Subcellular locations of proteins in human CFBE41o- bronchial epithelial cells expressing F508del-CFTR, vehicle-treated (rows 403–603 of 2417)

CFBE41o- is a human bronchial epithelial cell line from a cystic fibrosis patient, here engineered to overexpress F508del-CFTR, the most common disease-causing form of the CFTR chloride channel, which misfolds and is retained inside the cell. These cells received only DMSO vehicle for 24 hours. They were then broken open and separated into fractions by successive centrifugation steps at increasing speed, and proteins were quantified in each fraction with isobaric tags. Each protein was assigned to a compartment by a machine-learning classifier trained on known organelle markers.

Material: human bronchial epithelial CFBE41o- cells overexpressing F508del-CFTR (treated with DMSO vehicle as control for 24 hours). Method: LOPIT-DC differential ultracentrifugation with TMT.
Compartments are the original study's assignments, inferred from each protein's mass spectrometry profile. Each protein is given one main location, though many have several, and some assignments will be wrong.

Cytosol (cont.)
{"Gene": "ITPA", "Protein name": "Inosine triphosphate pyrophosphatase", "Note": ""}
{"Gene": "IVL", "Protein name": "Involucrin", "Note": ""}
{"Gene": "JMJD6", "Protein name": "Bifunctional arginine demethylase and lysyl-hydroxylase JMJD6", "Note": ""}
{"Gene": "KIFBP", "Protein name": "KIF-binding protein", "Note": ""}
{"Gene": "KPNA1", "Protein name": "Importin subunit alpha-5", "Note": ""}
{"Gene": "KPNA3", "Protein name": "Importin subunit alpha-4", "Note": ""}
{"Gene": "KPNA4", "Protein name": "Importin subunit alpha-3", "Note": ""}
{"Gene": "KPNB1", "Protein name": "Importin subunit beta-1", "Note": ""}
{"Gene": "LCMT1", "Protein name": "Leucine carboxyl methyltransferase 1", "Note": ""}
{"Gene": "LDHA", "Protein name": "L-lactate dehydrogenase A chain", "Note": ""}
{"Gene": "LDHB", "Protein name": "L-lactate dehydrogenase B chain", "Note": ""}
{"Gene": "LGALSL", "Protein name": "Galectin-related protein", "Note": ""}
{"Gene": "LIG1", "Protein name": "DNA ligase 1", "Note": "annotated in UniProt as nucleus"}
{"Gene": "LRBA", "Protein name": "Lipopolysaccharide-responsive and beige-like anchor protein", "Note": "annotated in UniProt as cell membrane and endoplasmic reticulum"}
{"Gene": "LZTFL1", "Protein name": "Leucine zipper transcription factor-like protein 1", "Note": ""}
{"Gene": "MAP2K2", "Protein name": "Dual specificity mitogen-activated protein kinase kinase 2", "Note": ""}
{"Gene": "MAPK14", "Protein name": "mitogen-activated protein kinase", "Note": ""}
{"Gene": "MAPKAPK2", "Protein name": "MAP kinase-activated protein kinase 2", "Note": ""}
{"Gene": "MAT2A", "Protein name": "S-adenosylmethionine synthase isoform type-2", "Note": ""}
{"Gene": "MAT2B", "Protein name": "Methionine adenosyltransferase 2 subunit beta", "Note": ""}
{"Gene": "MB", "Protein name": "Myoglobin", "Note": ""}
{"Gene": "MCM2", "Protein name": "DNA replication licensing factor MCM2", "Note": "annotated in UniProt as nucleus and chromosome"}
{"Gene": "MCM4", "Protein name": "DNA replication licensing factor MCM4", "Note": "annotated in UniProt as nucleus and chromosome"}
{"Gene": "MCM6", "Protein name": "DNA replication licensing factor MCM6", "Note": "annotated in UniProt as nucleus and chromosome"}
{"Gene": "MCM7", "Protein name": "DNA replication licensing factor MCM7", "Note": "annotated in UniProt as nucleus and chromosome"}
{"Gene": "MCMBP", "Protein name": "Mini-chromosome maintenance complex-binding protein", "Note": "annotated in UniProt as nucleus"}
{"Gene": "MDH1", "Protein name": "Malate dehydrogenase, cytoplasmic", "Note": ""}
{"Gene": "ME1", "Protein name": "NADP-dependent malic enzyme", "Note": ""}
{"Gene": "MEMO1", "Protein name": "Protein MEMO1", "Note": ""}
{"Gene": "MMS19", "Protein name": "MMS19 nucleotide excision repair protein homolog", "Note": ""}
{"Gene": "MOCS3", "Protein name": "Adenylyltransferase and sulfurtransferase MOCS3", "Note": ""}
{"Gene": "MPI", "Protein name": "Mannose-6-phosphate isomerase", "Note": ""}
{"Gene": "MRI1", "Protein name": "Methylthioribose-1-phosphate isomerase", "Note": ""}
{"Gene": "MTAP", "Protein name": "S-methyl-5'-thioadenosine phosphorylase", "Note": ""}
{"Gene": "MTR", "Protein name": "Methionine synthase", "Note": ""}
{"Gene": "MTRR", "Protein name": "Methionine synthase reductase", "Note": ""}
{"Gene": "MVD", "Protein name": "Diphosphomevalonate decarboxylase", "Note": ""}
{"Gene": "MX1", "Protein name": "Interferon-induced GTP-binding protein Mx1", "Note": ""}
{"Gene": "MYG1", "Protein name": "MYG1 exonuclease", "Note": "annotated in UniProt as nucleus and nucleoplasm"}
{"Gene": "N4BP1", "Protein name": "NEDD4-binding protein 1", "Note": ""}
{"Gene": "NAE1", "Protein name": "NEDD8-activating enzyme E1 regulatory subunit", "Note": "annotated in UniProt as cell membrane"}
{"Gene": "NAGK", "Protein name": "N-acetyl-D-glucosamine kinase", "Note": ""}
{"Gene": "NANS", "Protein name": "N-acetylneuraminate-9-phosphate synthase", "Note": ""}
{"Gene": "NAP1L1", "Protein name": "Nucleosome assembly protein 1 like 1", "Note": ""}
{"Gene": "NAP1L4", "Protein name": "Nucleosome assembly protein 1-like 4", "Note": ""}
{"Gene": "NARS1", "Protein name": "Asparagine--tRNA ligase, cytoplasmic", "Note": ""}
{"Gene": "NASP", "Protein name": "Nuclear autoantigenic sperm protein", "Note": ""}
{"Gene": "NCDN", "Protein name": "Neurochondrin", "Note": ""}
{"Gene": "NDOR1", "Protein name": "NADPH-dependent diflavin oxidoreductase 1", "Note": ""}
{"Gene": "NDRG3", "Protein name": "Protein NDRG3", "Note": ""}
{"Gene": "NEDD4", "Protein name": "E3 ubiquitin-protein ligase NEDD4", "Note": ""}
{"Gene": "NEDD8-MDP1", "Protein name": "Magnesium-dependent phosphatase 1", "Note": ""}
{"Gene": "NEK9", "Protein name": "Serine/threonine-protein kinase Nek9", "Note": ""}
{"Gene": "NHLRC2", "Protein name": "NHL repeat-containing protein 2", "Note": ""}
{"Gene": "NME1", "Protein name": "Nucleoside diphosphate kinase A", "Note": ""}
{"Gene": "NMRAL1", "Protein name": "NmrA-like family domain-containing protein 1", "Note": ""}
{"Gene": "NNMT", "Protein name": "Nicotinamide N-methyltransferase", "Note": ""}
{"Gene": "NOL3", "Protein name": "Nucleolar protein 3", "Note": ""}
{"Gene": "NPEPPS", "Protein name": "Aminopeptidase", "Note": ""}
{"Gene": "NRBP1", "Protein name": "Nuclear receptor-binding protein", "Note": ""}
{"Gene": "NSFL1C", "Protein name": "NSFL1 cofactor p47", "Note": ""}
{"Gene": "NSUN2", "Protein name": "RNA cytosine C(5)-methyltransferase NSUN2", "Note": ""}
{"Gene": "NT5C2", "Protein name": "Cytosolic purine 5'-nucleotidase", "Note": ""}
{"Gene": "NT5DC1", "Protein name": "5'-nucleotidase domain-containing protein 1", "Note": ""}
{"Gene": "NTMT1", "Protein name": "N-terminal Xaa-Pro-Lys N-methyltransferase 1", "Note": "annotated in UniProt as nucleus"}
{"Gene": "NUB1", "Protein name": "NEDD8 ultimate buster 1", "Note": "annotated in UniProt as nucleus"}
{"Gene": "NUBP2", "Protein name": "Cytosolic Fe-S cluster assembly factor NUBP2", "Note": ""}
{"Gene": "NUDC", "Protein name": "Nuclear migration protein nudC", "Note": ""}
{"Gene": "NUDCD1", "Protein name": "NudC domain-containing protein 1", "Note": ""}
{"Gene": "NUDCD2", "Protein name": "NudC domain-containing protein 2", "Note": ""}
{"Gene": "NUDCD3", "Protein name": "NudC domain-containing protein 3", "Note": ""}
{"Gene": "NUDT15", "Protein name": "Nucleotide triphosphate diphosphatase NUDT15", "Note": ""}
{"Gene": "NUDT2", "Protein name": "Bis(5'-nucleosyl)-tetraphosphatase [asymmetrical]", "Note": ""}
{"Gene": "NUDT3", "Protein name": "Diphosphoinositol polyphosphate phosphohydrolase 1", "Note": ""}
{"Gene": "NUDT4", "Protein name": "Diphosphoinositol polyphosphate phosphohydrolase 2", "Note": ""}
{"Gene": "NUTF2", "Protein name": "Nuclear transport factor 2", "Note": ""}
{"Gene": "NXN", "Protein name": "Nucleoredoxin", "Note": ""}
{"Gene": "OGA", "Protein name": "Protein O-GlcNAcase", "Note": ""}
{"Gene": "OGFOD1", "Protein name": "2-oxoglutarate and iron dependent oxygenase domain containing 1", "Note": ""}
{"Gene": "OGFR", "Protein name": "Opioid growth factor receptor", "Note": ""}
{"Gene": "OLA1", "Protein name": "Obg-like ATPase 1", "Note": ""}
{"Gene": "OSGEP", "Protein name": "tRNA N6-adenosine threonylcarbamoyltransferase", "Note": ""}
{"Gene": "OSTF1", "Protein name": "Osteoclast-stimulating factor 1", "Note": ""}
{"Gene": "PAAF1", "Protein name": "Proteasomal ATPase-associated factor 1", "Note": ""}
{"Gene": "PAFAH1B3", "Protein name": "Platelet-activating factor acetylhydrolase IB subunit alpha1", "Note": ""}
{"Gene": "PAK2", "Protein name": "Serine/threonine-protein kinase PAK 2", "Note": ""}
{"Gene": "PANK2", "Protein name": "Pantothenate kinase 2, mitochondrial", "Note": ""}
{"Gene": "PAPSS1", "Protein name": "Bifunctional 3'-phosphoadenosine 5'-phosphosulfate synthase 1", "Note": ""}
{"Gene": "PBK", "Protein name": "Lymphokine-activated killer T-cell-originated protein kinase", "Note": ""}
{"Gene": "PCNA", "Protein name": "Proliferating cell nuclear antigen", "Note": "annotated in UniProt as nucleus"}
{"Gene": "PCYT1A", "Protein name": "Choline-phosphate cytidylyltransferase A", "Note": ""}
{"Gene": "PCYT2", "Protein name": "Ethanolamine-phosphate cytidylyltransferase", "Note": ""}
{"Gene": "PDCD6", "Protein name": "Programmed cell death protein 6", "Note": ""}
{"Gene": "PDCD6IP", "Protein name": "Programmed cell death 6-interacting protein", "Note": ""}
{"Gene": "PDE6D", "Protein name": "Retinal rod rhodopsin-sensitive cGMP 3',5'-cyclic phosphodiesterase subunit delta", "Note": ""}
{"Gene": "PDLIM1", "Protein name": "PDZ and LIM domain protein 1", "Note": ""}
{"Gene": "PDXDC1", "Protein name": "Pyridoxal-dependent decarboxylase domain-containing protein 1", "Note": ""}
{"Gene": "PEA15", "Protein name": "Astrocytic phosphoprotein PEA-15", "Note": ""}
{"Gene": "PEBP1", "Protein name": "Phosphatidylethanolamine-binding protein 1", "Note": ""}
{"Gene": "PEPD", "Protein name": "Xaa-Pro dipeptidase", "Note": ""}
{"Gene": "PFAS", "Protein name": "Phosphoribosylformylglycinamidine synthase", "Note": ""}
{"Gene": "PFDN4", "Protein name": "Prefoldin subunit 4", "Note": ""}
{"Gene": "PFDN5", "Protein name": "Prefoldin subunit 5", "Note": ""}
{"Gene": "PGAM1", "Protein name": "Phosphoglycerate mutase 1", "Note": ""}
{"Gene": "PGK1", "Protein name": "Phosphoglycerate kinase 1", "Note": ""}
{"Gene": "PGLS", "Protein name": "6-phosphogluconolactonase", "Note": ""}
{"Gene": "PGM1", "Protein name": "Phosphoglucomutase-1", "Note": ""}
{"Gene": "PGM2", "Protein name": "Phosphopentomutase", "Note": ""}
{"Gene": "PGM3", "Protein name": "Phosphoacetylglucosamine mutase", "Note": ""}
{"Gene": "PGP", "Protein name": "Glycerol-3-phosphate phosphatase", "Note": ""}
{"Gene": "PHAX", "Protein name": "Phosphorylated adapter RNA export protein", "Note": ""}
{"Gene": "PHGDH", "Protein name": "D-3-phosphoglycerate dehydrogenase", "Note": ""}
{"Gene": "PHPT1", "Protein name": "14 kDa phosphohistidine phosphatase", "Note": ""}
{"Gene": "PITPNA", "Protein name": "Phosphatidylinositol transfer protein alpha isoform", "Note": ""}
{"Gene": "PITPNB", "Protein name": "Phosphatidylinositol transfer protein beta isoform", "Note": "annotated in UniProt as Golgi and endoplasmic reticulum"}
{"Gene": "PKM", "Protein name": "Pyruvate kinase PKM", "Note": ""}
{"Gene": "PLAA", "Protein name": "Phospholipase A-2-activating protein", "Note": ""}
{"Gene": "PLIN3", "Protein name": "Perilipin-3", "Note": ""}
{"Gene": "PML", "Protein name": "Protein PML", "Note": ""}
{"Gene": "PNP", "Protein name": "Purine nucleoside phosphorylase", "Note": ""}
{"Gene": "POLE4", "Protein name": "DNA polymerase epsilon subunit 4", "Note": "annotated in UniProt as nucleus"}
{"Gene": "PPA1", "Protein name": "Inorganic pyrophosphatase", "Note": ""}
{"Gene": "PPAT", "Protein name": "Amidophosphoribosyltransferase", "Note": ""}
{"Gene": "PPCS", "Protein name": "Phosphopantothenate--cysteine ligase", "Note": ""}
{"Gene": "PPID", "Protein name": "Peptidyl-prolyl cis-trans isomerase D", "Note": ""}
{"Gene": "PPM1A", "Protein name": "Protein phosphatase 1A", "Note": ""}
{"Gene": "PPM1B", "Protein name": "Protein phosphatase 1B", "Note": ""}
{"Gene": "PPM1F", "Protein name": "Protein phosphatase 1F", "Note": ""}
{"Gene": "PPM1G", "Protein name": "Protein phosphatase 1G", "Note": ""}
{"Gene": "PPME1", "Protein name": "Protein phosphatase methylesterase 1", "Note": ""}
{"Gene": "PPP1R14B", "Protein name": "Protein phosphatase 1 regulatory subunit 14B", "Note": ""}
{"Gene": "PPP1R14C", "Protein name": "Protein phosphatase 1 regulatory subunit 14C", "Note": ""}
{"Gene": "PPP1R2", "Protein name": "Protein phosphatase inhibitor 2", "Note": ""}
{"Gene": "PPP1R7", "Protein name": "Protein phosphatase 1 regulatory subunit 7", "Note": "annotated in UniProt as nucleus"}
{"Gene": "PPP2CA", "Protein name": "Serine/threonine-protein phosphatase 2A catalytic subunit alpha isoform", "Note": ""}
{"Gene": "PPP2R1A", "Protein name": "Serine/threonine-protein phosphatase 2A 65 kDa regulatory subunit A alpha isoform", "Note": ""}
{"Gene": "PPP2R1B", "Protein name": "Serine/threonine-protein phosphatase 2A 65 kDa regulatory subunit A beta isoform", "Note": ""}
{"Gene": "PPP2R2A", "Protein name": "Serine/threonine-protein phosphatase 2A 55 kDa regulatory subunit B alpha isoform", "Note": ""}
{"Gene": "PPP2R5D", "Protein name": "Serine/threonine-protein phosphatase 2A 56 kDa regulatory subunit delta isoform", "Note": ""}
{"Gene": "PPP2R5E", "Protein name": "Serine/threonine-protein phosphatase 2A 56 kDa regulatory subunit epsilon isoform", "Note": ""}
{"Gene": "PPP3CA", "Protein name": "Protein phosphatase 3 catalytic subunit alpha", "Note": ""}
{"Gene": "PPP4C", "Protein name": "Serine/threonine-protein phosphatase 4 catalytic subunit", "Note": ""}
{"Gene": "PPP4R1", "Protein name": "Serine/threonine-protein phosphatase 4 regulatory subunit 1", "Note": ""}
{"Gene": "PPP4R2", "Protein name": "Serine/threonine-protein phosphatase 4 regulatory subunit 2", "Note": ""}
{"Gene": "PPP4R3A", "Protein name": "Serine/threonine-protein phosphatase 4 regulatory subunit 3A", "Note": ""}
{"Gene": "PPP4R3B", "Protein name": "Serine/threonine-protein phosphatase 4 regulatory subunit 3B", "Note": ""}
{"Gene": "PPP5C", "Protein name": "Serine/threonine-protein phosphatase", "Note": ""}
{"Gene": "PPP6C", "Protein name": "Serine/threonine-protein phosphatase 6 catalytic subunit", "Note": ""}
{"Gene": "PPP6R1", "Protein name": "Serine/threonine-protein phosphatase 6 regulatory subunit 1", "Note": ""}
{"Gene": "PPP6R2", "Protein name": "Serine/threonine-protein phosphatase 6 regulatory subunit 2", "Note": ""}
{"Gene": "PPP6R3", "Protein name": "Protein phosphatase 6 regulatory subunit 3", "Note": ""}
{"Gene": "PRDX1", "Protein name": "Peroxiredoxin-1", "Note": ""}
{"Gene": "PRDX2", "Protein name": "Peroxiredoxin-2", "Note": ""}
{"Gene": "PRDX6", "Protein name": "Peroxiredoxin-6", "Note": ""}
{"Gene": "PREP", "Protein name": "Prolyl endopeptidase", "Note": ""}
{"Gene": "PRMT1", "Protein name": "type I protein arginine methyltransferase", "Note": ""}
{"Gene": "PRMT3", "Protein name": "Protein arginine N-methyltransferase 3", "Note": ""}
{"Gene": "PRUNE1", "Protein name": "Exopolyphosphatase PRUNE1", "Note": ""}
{"Gene": "PSAT1", "Protein name": "Phosphoserine aminotransferase", "Note": ""}
{"Gene": "PSMD10", "Protein name": "Proteasome 26S subunit, non-ATPase 10", "Note": ""}
{"Gene": "PSMD5", "Protein name": "26S proteasome non-ATPase regulatory subunit 5", "Note": ""}
{"Gene": "PSMD9", "Protein name": "Proteasome 26S subunit, non-ATPase 9", "Note": ""}
{"Gene": "PSME3IP1", "Protein name": "Proteasome activator subunit 3 interacting protein 1", "Note": ""}
{"Gene": "PSMG4", "Protein name": "Proteasome assembly chaperone 4", "Note": ""}
{"Gene": "PSPH", "Protein name": "Phosphoserine phosphatase", "Note": ""}
{"Gene": "PTGR1", "Protein name": "Prostaglandin reductase 1", "Note": ""}
{"Gene": "PTMA", "Protein name": "Prothymosin alpha", "Note": ""}
{"Gene": "PTMS", "Protein name": "Parathymosin", "Note": ""}
{"Gene": "PTPA", "Protein name": "Serine/threonine-protein phosphatase 2A activator", "Note": ""}
{"Gene": "PTRHD1", "Protein name": "Putative peptidyl-tRNA hydrolase PTRHD1", "Note": ""}
{"Gene": "PYCARD", "Protein name": "Apoptosis-associated speck-like protein containing a CARD", "Note": ""}
{"Gene": "PYCR3", "Protein name": "Pyrroline-5-carboxylate reductase 3", "Note": ""}
{"Gene": "PYGB", "Protein name": "Glycogen phosphorylase, brain form", "Note": ""}
{"Gene": "PYGL", "Protein name": "Glycogen phosphorylase, liver form", "Note": ""}
{"Gene": "QNG1", "Protein name": "Queuosine 5'-phosphate N-glycosylase/hydrolase", "Note": ""}
{"Gene": "RABEP1", "Protein name": "Rab GTPase-binding effector protein 1", "Note": ""}
{"Gene": "RABEP2", "Protein name": "Rab GTPase-binding effector protein 2", "Note": ""}
{"Gene": "RABGAP1", "Protein name": "Rab GTPase-activating protein 1", "Note": ""}
{"Gene": "RABGEF1", "Protein name": "Rab5 GDP/GTP exchange factor", "Note": ""}
{"Gene": "RABGGTA", "Protein name": "Geranylgeranyl transferase type-2 subunit alpha", "Note": ""}
{"Gene": "RABGGTB", "Protein name": "Geranylgeranyl transferase type-2 subunit beta", "Note": ""}
{"Gene": "RAD23B", "Protein name": "UV excision repair protein RAD23 homolog B", "Note": ""}
{"Gene": "RAN", "Protein name": "GTP-binding nuclear protein Ran", "Note": ""}
{"Gene": "RANBP1", "Protein name": "Ran-specific GTPase-activating protein", "Note": ""}
{"Gene": "RANBP3", "Protein name": "Ran-binding protein 3", "Note": ""}
{"Gene": "RAP1GDS1", "Protein name": "Rap1 GTPase-GDP dissociation stimulator 1", "Note": ""}
{"Gene": "RBCK1", "Protein name": "RanBP-type and C3HC4-type zinc finger-containing protein 1", "Note": ""}
{"Gene": "RELA", "Protein name": "RELA proto-oncogene, NF-kB subunit", "Note": ""}
{"Gene": "RIC8A", "Protein name": "Chaperone Ric-8A", "Note": ""}
{"Gene": "RNF31", "Protein name": "RBR-type E3 ubiquitin transferase", "Note": ""}
{"Gene": "RNH1", "Protein name": "Ribonuclease inhibitor", "Note": ""}
{"Gene": "RO60", "Protein name": "RNA-binding protein RO60", "Note": ""}
{"Gene": "RRM2B", "Protein name": "Ribonucleoside-diphosphate reductase subunit M2 B", "Note": ""}
{"Gene": "RSF1", "Protein name": "Remodeling and spacing factor 1", "Note": "annotated in UniProt as nucleus"}
{"Gene": "RTF1", "Protein name": "RNA polymerase-associated protein RTF1 homolog", "Note": "annotated in UniProt as nucleus and nucleoplasm"}
{"Gene": "S100A11", "Protein name": "Protein S100-A11", "Note": ""}
{"Gene": "S100A6", "Protein name": "Protein S100-A6", "Note": ""}
{"Gene": "SAE1", "Protein name": "SUMO-activating enzyme subunit 1", "Note": "annotated in UniProt as nucleus"}
{"Gene": "SARS1", "Protein name": "Serine--tRNA ligase, cytoplasmic", "Note": ""}
{"Gene": "SCRN1", "Protein name": "Secernin-1", "Note": ""}
{"Gene": "SEC23IP", "Protein name": "SEC23-interacting protein", "Note": ""}